# Mus musculus Tmed3 – Transmembrane emp24 domain-containing protein 3

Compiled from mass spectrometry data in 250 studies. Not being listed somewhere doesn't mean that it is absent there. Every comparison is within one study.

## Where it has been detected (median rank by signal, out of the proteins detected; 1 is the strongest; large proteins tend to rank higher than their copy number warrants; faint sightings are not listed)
  blood myeloid cells  no. 280 of 6000 (1 study)
  MIN6 cells  no. 450 of 5600 (2 studies, 220 to 670)
  prostate  no. 380 of 3100 (2 studies, 360 to 400)
  Paneth cells (Mus musculus with Salmonella enterica)  no. 580 of 4600 (1 study)
  Paneth cells  no. 640 of 4600 (1 study)
  lacrimal gland  no. 360 of 1500 (1 study)
  pancreatic islets  no. 760 of 5500 (7 studies, 310 to 1400)
  pancreas  no. 760 of 4800 (4 studies, 240 to 1500)
  calvarial osteoblasts  no. 870 of 4800 (1 study)
  submandibular gland  no. 790 of 3900 (1 study)
  sperm  no. 860 of 4200 (3 studies, 540 to 1400)
  bone marrow inflammatory monocytes  no. 1200 of 6700 (1 study)
  cortical astrocytes  no. 1200 of 6500 (1 study)
  sublingual gland  no. 950 of 3900 (1 study)
  N9 microglia  no. 1300 of 6300 (1 study)
  visceral adipose tissue  no. 1500 of 8700 (1 study)
  spinal cord macrophages  no. 1500 of 8400 (1 study)
  subcutaneous adipose tissue  no. 1600 of 8700 (1 study)
  proximal colon  no. 1400 of 5900 (1 study)
  pericytes  no. 1300 of 5000 (1 study)
  fibroblasts  no. 1600 of 7900 (1 study)
  thoracic aorta  no. 1700 of 7900 (1 study)
  intestinal epithelial cells  no. 1600 of 7300 (1 study)
  gastric epithelial cells  no. 1300 of 4400 (1 study)
  embryonic fibroblasts  no. 1700 of 6400 (11 studies, middle half 1100 to 2900)
  tenocytes  no. 1700 of 6200 (1 study)
  colon (Mus musculus with Citrobacter rodentium)  no. 1500 of 4700 (1 study)
  distal colon  no. 1700 of 6000 (1 study)
  superior mesenteric artery  no. 1100 of 2400 (1 study)
  small intestine  no. 1900 of 6900 (1 study)
  colon epithelial cells  no. 1800 of 5800 (4 studies, 700 to 2700)
  sciatic nerve  no. 1700 of 5200 (2 studies, 1700 to 1800)
  peritoneal exudate cells  no. 1700 of 4700 (1 study)
  round spermatids  no. 2000 of 6100 (2 studies, 1300 to 2600)
  stomach  no. 2200 of 7700 (3 studies, 1800 to 2500)
  ileum  no. 2000 of 6100 (1 study)
  alveolar type 2 cells  no. 1600 of 3700 (1 study)
  blood basophils  no. 1600 of 3700 (1 study)
  leukemia stem cells  no. 2000 of 6100 (2 studies, 940 to 3100)
  lineage-negative bone marrow cells  no. 1700 of 4000 (1 study)
  granulosa cells  no. 1500 of 3200 (1 study)
  metaphase II oocytes  no. 1100 of 1600 (1 study)
  colon  no. 1700 of 3700 (8 studies, middle half 1400 to 2400)
  BV-2 cells  no. 2300 of 7100 (2 studies, 1800 to 2900)
  lung neutrophils  no. 1800 of 4200 (1 study)
  oocytes  no. 1700 of 3600 (4 studies, 1000 to 2300)
  bone marrow monocytes  no. 1800 of 4100 (1 study)
  full-grown oocytes  no. 1700 of 3400 (1 study)
  cancer-associated fibroblasts  no. 2200 of 5500 (1 study)
  bone marrow-derived dendritic cells (Mus musculus with Murine coronavirus)  no. 1500 of 2600 (1 study)
  large intestine  no. 2500 of 7300 (1 study)
  preosteoclasts  no. 2200 of 5600 (1 study)
  small intestine epithelium  no. 2100 of 4900 (1 study)
  jejunum  no. 2700 of 7600 (2 studies, 1700 to 3600)
  bone marrow-derived dendritic cells  no. 1600 of 2600 (1 study)
  skin  no. 2300 of 5500 (2 studies, 1400 to 3200)
  2-cell embryo  no. 1500 of 2200 (1 study)
  Y1 cells  no. 1800 of 3400 (1 study)
  lung fibroblasts  no. 2700 of 7100 (1 study)
  AML cells  no. 2400 of 5600 (1 study)
  lung  no. 2600 of 6600 (9 studies, middle half 2300 to 3900)
  primary myoblasts  no. 2000 of 4100 (1 study)
  liver-recruited macrophages  no. 2200 of 4600 (1 study)
  C2C12 myotubes  no. 2400 of 5300 (2 studies, 940 to 3800)
  colon epithelium (Mus musculus with Citrobacter rodentium)  no. 2600 of 6300 (1 study)
  peritoneal mast cells  no. 2300 of 4700 (1 study)
  late 2-cell embryo  no. 2400 of 5200 (2 studies, 2100 to 2700)
  Hoxb8-derived neutrophils  no. 2100 of 3900 (1 study)
  mammary xenograft tumor (Homo sapiens with Mus musculus)  no. 3000 of 8100 (1 study)
  cultured microglia  no. 2800 of 7000 (1 study)
  cardiomyocytes  no. 2500 of 5500 (1 study)
  ovary  no. 2800 of 6900 (2 studies, 2700 to 3000)
  Th2 cells  no. 2900 of 7100 (1 study)
  podocytes  no. 2500 of 5500 (2 studies, 1800 to 3300)
  C2C12 cells  no. 2900 of 7200 (1 study)
  MII oocytes  no. 2500 of 5200 (3 studies, 1500 to 2900)
  primary neurons  no. 3400 of 9200 (1 study)
  bone marrow neutrophils  no. 2200 of 3800 (2 studies)
  kidney tubules  no. 2900 of 6600 (1 study)
  microglia  no. 2900 of 6700 (6 studies, 1800 to 4300)
  dorsal root ganglion  no. 3100 of 7900 (3 studies, 2000 to 3500)
  pancreatic epithelial cells  no. 2600 of 5400 (1 study)
  blood progenitor cells  no. 3200 of 8300 (1 study)
  testis  no. 2600 of 5200 (9 studies, middle half 2000 to 3400)
  right atrium  no. 2700 of 5500 (1 study)
  left atrium  no. 2700 of 5500 (1 study)
  CD4+ T cells  no. 3100 of 7100 (7 studies, 2800 to 4800)
  paw skin  no. 3100 of 6900 (2 studies, 2200 to 3900)
  GT1-7 cells  no. 2300 of 3700 (1 study)
  morula  no. 2400 of 4300 (2 studies, 1800 to 3100)
  MutuDC cells  no. 3000 of 6400 (1 study)
  neural stem cells  no. 2400 of 4000 (1 study)
  skeletal muscle  no. 3300 of 7500 (2 studies, 3200 to 3400)
  calvaria  no. 2600 of 4600 (1 study)
  bone marrow  no. 3100 of 6200 (3 studies, 1300 to 3600)
  brain endothelial cells  no. 2700 of 4900 (2 studies, 2600 to 2900)
  Neuro-2a cells  no. 3300 of 7200 (2 studies, 3100 to 3600)
  intestine  no. 3400 of 7600 (3 studies, 1300 to 5200)
  bone marrow-derived macrophages  no. 3100 of 6200 (5 studies, 2300 to 4000)
  IMG microglial cells  no. 3500 of 7700 (2 studies, 3300 to 3700)
  late 1-cell embryo  no. 2900 of 5200 (2 studies, 2800 to 3000)
  lung tumor  no. 3000 of 5500 (1 study)
  spermatogonia  no. 3400 of 7300 (1 study)
  cardiac outflow tract  no. 3200 of 6200 (1 study)
  brown adipose tissue  no. 3600 of 7900 (1 study)
  spermatocytes  no. 3400 of 7000 (1 study)
  NIH-3T3 cells  no. 2700 of 4300 (3 studies, 2700 to 3200)
  bEnd.3 cells  no. 3100 of 5300 (2 studies, 2900 to 3300)
  intestinal organoids  no. 2900 of 4600 (1 study)
  activated splenocytes  no. 3000 of 5000 (1 study)
  cytotoxic T cells  no. 3500 of 6600 (3 studies, 2400 to 4400)
  heart left ventricle  no. 3100 of 5100 (1 study)
  liver sinusoidal endothelial cells  no. 3500 of 6500 (1 study)
  hematopoietic progenitor cells  no. 3600 of 6600 (1 study)
  NSC-34 cells  no. 3500 of 6300 (1 study)
  glomeruli  no. 4400 of 9700 (1 study)
  peritoneal macrophages  no. 3700 of 6800 (1 study)
  gonadal adipose tissue  no. 3600 of 6400 (1 study)
  spinal cord neural stem cells  no. 3400 of 5400 (1 study)
  epididymal white adipose tissue  no. 3600 of 6200 (3 studies, 1500 to 4300)
  heart  no. 3400 of 5400 (4 studies, 2500 to 3900)
  liver  no. 3900 of 7000 (13 studies, middle half 3000 to 4800)
  skin fibroblasts  no. 3500 of 5400 (1 study)
  right ventricle  no. 3400 of 5100 (1 study)
  small cell lung cancer cells  no. 3600 of 5700 (1 study)
  CD8+ T cells  no. 4100 of 7100 (4 studies, 2800 to 4900)
  spleen  no. 4400 of 8100 (7 studies, 2900 to 4900)
  pelvis  no. 3800 of 6100 (1 study)
  cortical neurons  no. 3700 of 5400 (1 study)
  γδT17 cells  no. 3900 of 6100 (1 study)
  astrocytes  no. 4200 of 6800 (2 studies, 4000 to 4300)
  kidney  no. 4100 of 6600 (9 studies, middle half 3300 to 4500)
  head  no. 3900 of 5800 (1 study)
  B16 cells  no. 3900 of 5600 (1 study)
  posterior presomitic mesoderm  no. 4500 of 7400 (1 study)
  gonadal white adipocytes  no. 4600 of 7600 (1 study)
  MH22a cells  no. 4300 of 6300 (1 study)
  subcutaneous white adipose tissue  no. 4500 of 7100 (2 studies, 4000 to 5000)
  retina  no. 4600 of 7300 (1 study)
  lymph node T cells  no. 4600 of 7000 (1 study)
  forearm bone  no. 4400 of 6400 (1 study)
  hepatocytes  no. 4700 of 7100 (2 studies, 4400 to 5100)
  somites  no. 4900 of 7500 (1 study)
  anterior presomitic mesoderm  no. 4900 of 7500 (1 study)
  T cells  no. 4900 of 7400 (1 study)
  hippocampal neurons  no. 4900 of 7300 (2 studies, 4500 to 5200)
  spinal cord stem cell cultures  no. 5000 of 7700 (1 study)
  brain  no. 5300 of 7600 (1 study)
  forebrain  no. 5300 of 7600 (1 study)

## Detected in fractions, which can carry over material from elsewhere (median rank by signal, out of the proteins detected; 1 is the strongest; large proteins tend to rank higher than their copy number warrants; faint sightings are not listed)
  adipocytes, extracellular vesicles  no. 390 of 1800 (1 study)
  tail tendon, soluble fraction  no. 500 of 2600 (1 study)
  brain, extracellular vesicles  no. 610 of 3700 (1 study)
  bone marrow, membranes  no. 1500 of 8500 (1 study)
  C2C12 cells, nucleus  no. 1700 of 5800 (1 study)

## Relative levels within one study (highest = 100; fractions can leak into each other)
  right atrium 100, left atrium 98, right ventricle 38
  podocytes 100, glomerular endothelial cells 40, mesangial cells 23
  lung 100, kidney 23, spleen 11, thymus 9
  4-cell embryo 100, late 2-cell embryo 82, 8-cell embryo 80, MII oocytes 72, down to blastocyst 42
  large intestine 100, stomach 95, bone marrow 71, gonadal adipose tissue 52, down to lung 22
  paw skin 100, dorsal root ganglion 53, sciatic nerve 23, dorsal spinal cord 15
  fractions of 4T1 cells: 2800 g pellet 100, motile vesicles 57, large extracellular vesicles 29, blebbisomes 22, down to small extracellular vesicles 9

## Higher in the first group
  adipocyte-derived extracellular vesicles from epididymal white adipose tissue of male C57BL/6J mice, isolated by ultracentrifugation | obese vs lean mice, ultracentrifugation-isolated AdEVs | 1.7× (n=4)
  primary B cells from mouse lymph nodes | activated vs naive | 7× (n=3)
  CD19+ B cells sorted from lymph nodes of adult C57BL/6 mice | LPS and IL-4 (24 h) vs naive | 3.2× (n=3)
  B cells purified from lymph nodes of adult C57BL/6 mice | anti-CD40 (40 h) vs naive | 6.2× (n=3)
  B cells purified from lymph nodes of adult C57BL/6 mice | anti-CD40 + IL-4 (40 h) vs naive | 9× (n=3)
  B cells purified from lymph nodes of adult C57BL/6 mice | anti-IgM (40 h) vs naive | 5.8× (n=3)
  B cells purified from lymph nodes of adult C57BL/6 mice | anti-IgM + anti-CD40 (40 h) vs naive | 4× (n=3); this study has 2 more such comparisons
  cytoplasmic fraction of bone marrow cells from INR leukemic mice co-cultured with bone marrow endothelial cells | Compound 27 Elovl1 inhibitor (5 days) vs vehicle | 1.7× (n=3)
  C2C12 mouse myotubes | sorafenib vs DMSO | 1.8× (n=3)
  primary CD4+ T cells from mice transduced with an empty vector | CD3/CD28 activation for 24 h vs non-stimulated, empty vector | 1.5× (n=4)
  primary CD4+ T cells from mice transduced with an empty vector | CD3/CD28 activation for 48 h vs non-stimulated, empty vector | 1.9× (n=4)
  mouse embryonic fibroblasts and early iPSC colonies during reprogramming with Yamanaka factors | CYLD-deficient vs wild-type, day 3 of reprogramming | 2× (n=3)
  mouse EPP2 pancreatic cancer cells with doxycycline-induced Cas9 | 50 nM rapamycin (40 h) vs DMSO in Ctu1 knockout cells | 2× (n=5)
  mouse EPP2 pancreatic cancer cells with doxycycline-induced Cas9 | 50 nM rapamycin (40 h) vs DMSO in Elp3 knockout cells | 2.3× (n=5)
  heart tissue of mice | heterozygous Chchd10 mutant knock-in vs wild type | 2.4× (n=4)
  hearts of mice | AAV wild-type Rbm20 vs PBS, in wild-type mice | 1.5× (n=4)
  hearts of mice | Rbm20-R636Q homozygous (DCM) vs wild type, both given PBS | 1.4× (n=4)
  NP-40 soluble fraction of left ventricles of 14-17 week old mice | Rbm20 P635L knock-in vs wild type | 1.7× (n=6)
  NP-40 soluble fraction of left ventricles of 14-17 week old mice | Rbm20 R636Q knock-in vs wild type | 1.8× (n=6)
  neutrophils differentiated from mouse Hoxb8 cells for 4 days vs mouse Hoxb8 cell-derived progenitors, before differentiation | day 4 neutrophils vs day 0 progenitors, control cells | 2.8× (n=3)
  immortalised bone marrow-derived macrophages (iBMDM) from mice, control sgRNA | LPS (12 h) vs untreated | 2× (n=4)
  kidney of male mice | ischemia-reperfusion injury vs sham, both on methionine-deprived diet | 2.1× (n=3)
  Lin-negative leukemia stem cells sorted from spleens of leukemic mice | Slc6a6 (TauT) knockout vs wild type | 1.6× (n=5)
  liver of male C57BL/6 mice | CCl4 vs olive oil control | 1.7× (n=3)
  livers of adult female mice after 24 h fasting | hepatocyte Tsc1 knockout with RagA GTP vs wild type | 2.2× (n=4)
  liver of adult male CD2F1 mice | C26 tumour-bearing cachexia vs PBS control, both vehicle-treated | 2× (n=4)
  lungs of adult mice with doxycycline-inducible Nedd4-2 deletion in lung epithelial cells and littermate controls | Nedd4-2 conditional knockout vs control, both on vehicle food | 1.6× (n=8)
  lung tissue of mice | bleomycin vs saline, in Vcan heterozygous mice | 2.6× (n=3)
  lung of adult C57BL/6J mice | bleomycin (21 days) vs PBS, in wild type | 1.4× (n=3)
  cultured primary mouse mast cells | IgE, IL-4 and IL-33 vs untreated | 1.9× (n=4)
  matrix vesicles isolated from extracellular matrix of MC3T3-E1 mouse osteoblast cultures | day 21 vs day 7 of osteogenic differentiation | 2.7× (n=3)
  CD11b-positive microglia isolated from cerebrum of mice | APP NL-G-F knock-in vs wild type, 12 months old | 3.6× (n=3)
  oocytes isolated from mouse ovaries | postnatal day 15 vs day 10 | 1.8× (n=6)
  oocytes isolated from mouse ovaries | postnatal day 21 vs day 15 | 1.5× (n=6)
  islets of Langerhans from young adult mice | beta-cell Atg7 knockout vs littermate control | 1.5× (n=3)
  mouse RAW264.7 macrophage cell line | IFN-γ and LPS (24 h) vs untreated | 4.6× (n=3, technical repeats)
  retina of Gpatch11 wild-type and mutant mice, total lysate (input) | homozygous Gpatch11 exon 4 deletion mutant vs wild type | 1.8× (n=4)
  sorted male germ cells from mouse testis | zygotene vs leptotene spermatocytes | 2.8× (n=3)

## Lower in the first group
  primary B cells from mouse lymph nodes | MYCi361 vs untreated, both activated | 5.1× (n=3)
  splenic CD23+ B cells from mice, purified and stimulated in vitro | TLR9 ligand added vs none, in wild-type B cells stimulated with anti-IgM and anti-CD40 | 1.4× (n=4)
  splenic CD23+ B cells from mice, purified and stimulated in vitro | TLR9 ligand added vs none, in Rock1 knockout B cells stimulated with anti-IgM and anti-CD40 | 1.6× (n=4)
  blastocysts from C57BL/6J female x PWK/PhJ male mice, cultured in vitro from 8-cell embryos vs full-grown oocytes of C57BL/6J female mice | blastocyst vs full-grown oocyte | quantified only in Full-grown oocyte (n=2)
  FACS-sorted blood progenitor cells from mice | GATA-2 -77 enhancer mutant vs wild type | 1.9× (n=3)
  isolated colonic epithelial cells of mice | Citrobacter rodentium infection (14 days) vs uninfected, in epithelial Dhps-deleted mice | 1.7× (n=3)
  isolated colonic epithelial cells of mice | epithelial Dhps deletion vs floxed control, both infected with Citrobacter rodentium | 2.3× (n=3)
  mouse embryonic fibroblasts and early iPSC colonies during reprogramming with Yamanaka factors | day 3 vs day 0 of reprogramming, wild-type | 2.3× (n=3)
  mouse embryonic fibroblasts and early iPSC colonies during reprogramming with Yamanaka factors | day 3 vs day 0 of reprogramming, CYLD-deficient | 1.6× (n=3)
  immortalized mouse macrophages (wild type) | LPS (24 h) vs untreated | 2.4× (n=3)
  immortalized mouse macrophages with CRISPR MARCKS knockout | LPS (24 h) vs untreated, in MARCKS knockout cells | 2× (n=3)
  kidney of C57BL/6J mice | 4 weeks vs 1 week of age | 2.1× (n=10)
  liver of male C57BL/6 mice | NPLC0393 vs no NPLC0393, both with CCl4 | 1.7× (n=3)
  allograft tumors of mouse melanoma cells grown in C57BL/6 mice | Ndufs4 knockout vs non-targeting control | 1.9× (n=4)
  oocyte-like cells (mini-oocytes) induced in culture from mouse embryonic stem cells vs fully grown oocytes collected from ovaries of mice | 4F mini-oocytes (day 21) vs in vivo fully grown oocytes | 1.8× (n=3)
  MutuDC dendritic cell line from mouse | CpG vs mock | 1.5× (n=3)
  oocytes isolated from mouse ovaries | postnatal day 10 vs day 5 | 1.8× (n=6)
  sciatic nerve of C57BL/6J mice | 14-week-old vs 4-week-old females | 4.9× (n=3)
  subcutaneous white adipose tissue of male C57BL/6J mice | cold (5 °C) vs thermoneutral (30 °C), 3 weeks | 1.8× (n=5)

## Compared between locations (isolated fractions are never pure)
  extracellular vesicles from mouse 4T1 breast cancer cells | MoVes vs small EVs | 5.7× higher (n=3)
  extracellular vesicles from mouse 4T1 breast cancer cells | MoVes vs large EVs | 1.6× higher (n=3)
  Mus musculus | brain capillary fraction vs whole brain lysate | 3× higher (n=4)
  Mus musculus | isolated brain endothelial cells vs full brain tissue | quantified only in Brain endothelial cells (n=4)
  Mus musculus | cTECs vs mTECs | 2× lower (n=3)
  Mus musculus | dorsal spinal cord vs dorsal root ganglia | 3.5× lower (n=6)
  heart tissue of mice | left atrium vs left ventricle | quantified only in left atrium (n=3)
  Mus musculus | lung vs kidney | 3.8× higher (n=3)
  Mus musculus nuclear extract | lung vs liver, ZT7 | 3.9× higher (n=3)
  Mus musculus | pDC vs cDC1 | 3.6× higher (n=4)
  Mus musculus | pDC vs cDC2 | 4.9× higher (n=4)
  Mus musculus | podocytes vs endothelial cells | 2.5× higher (n=5)
  heart tissue of mice | right atrium vs right ventricle | 2.4× higher (n=3)